## Eif5a – Eukaryotic translation initiation factor 5A in Cavia porcellus [A0A286XK14]

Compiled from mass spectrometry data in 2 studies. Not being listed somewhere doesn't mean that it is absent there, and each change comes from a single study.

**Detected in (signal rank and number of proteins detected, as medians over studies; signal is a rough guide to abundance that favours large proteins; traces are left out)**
retina | no. 650 of 6600 (1 study)
sclera | no. 860 of 6100 (1 study)
choroid | no. 950 of 6700 (1 study)
cochlea | no. 620 of 1300 (1 study)